**APZ42_023159, 40S ribosomal protein S24 in Daphnia magna**

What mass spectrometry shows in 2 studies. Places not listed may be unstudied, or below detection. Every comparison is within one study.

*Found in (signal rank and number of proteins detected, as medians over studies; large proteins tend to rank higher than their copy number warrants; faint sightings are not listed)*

* gut  no. 160 of 5000 (1 study)
* whole body  no. 240 of 4400 (1 study)
* whole organism  no. 400 of 2300 (1 study)